MPI, Mannose-6-phosphate isomerase, Macaca fascicularis

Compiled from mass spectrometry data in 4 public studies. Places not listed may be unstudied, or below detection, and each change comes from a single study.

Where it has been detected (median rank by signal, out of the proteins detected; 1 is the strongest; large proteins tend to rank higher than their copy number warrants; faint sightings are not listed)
- sperm; no. 360 of 1500 (1 study)
- spinal cord; no. 800 of 5200 (1 study)
- cerebral cortex; no. 1000 of 5300 (1 study)
- liver; no. 2300 of 4300 (1 study)

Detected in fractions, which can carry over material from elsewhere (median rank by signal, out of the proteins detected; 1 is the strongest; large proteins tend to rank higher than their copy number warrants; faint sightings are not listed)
- cerebral cortex, synaptosomes; no. 1400 of 7900 (1 study)